== SLC25A20 (Solute carrier family 25 (Carnitine/acylcarnitine translocase), member 20), Bos taurus ==

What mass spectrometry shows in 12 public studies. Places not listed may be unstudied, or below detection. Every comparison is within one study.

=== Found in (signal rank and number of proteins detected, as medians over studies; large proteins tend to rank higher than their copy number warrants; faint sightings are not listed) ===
* kidney	no. 530 of 5200 (1 study)
* sperm	no. 370 of 1700 (3 studies, 350 to 490)
* embryo	no. 630 of 1700 (1 study)
* blastocyst	no. 820 of 2300 (1 study)
* 4-6 cell embryo	no. 760 of 1600 (1 study)
* 8-12 cell embryo	no. 900 of 1600 (1 study)
* endometrial epithelial cells	no. 1200 of 1700 (1 study)
* testis	no. 1900 of 4400 (1 study)

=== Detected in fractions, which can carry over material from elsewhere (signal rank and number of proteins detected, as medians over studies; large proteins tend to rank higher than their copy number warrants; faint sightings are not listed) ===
* heart, mitochondria	no. 180 of 3500 (1 study)
* liver, membranes	no. 210 of 1000 (1 study)

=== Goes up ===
* primary bovine myoblast lines derived from skeletal muscle and expanded in culture | conventional differentiation medium vs undifferentiated myoblasts in myoblast medium | 1.5x (n=2)